## Vsig2, V-set and immunoglobulin domain-containing protein 2 in Mus musculus

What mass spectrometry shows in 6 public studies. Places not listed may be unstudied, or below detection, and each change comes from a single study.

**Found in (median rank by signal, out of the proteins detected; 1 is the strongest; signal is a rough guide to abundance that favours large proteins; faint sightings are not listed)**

urine; no. 460 of 2000 (1 study)
gastric epithelial cells; no. 1200 of 4400 (1 study)
stomach; no. 1800 of 7700 (3 studies, 1700 to 3200)
pancreas; no. 5000 of 7900 (1 study)

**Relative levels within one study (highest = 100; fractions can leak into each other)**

stomach 100, large intestine 12

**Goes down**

pancreas of mice | cerulein-induced acute pancreatitis vs sham | 2.5× (n=6)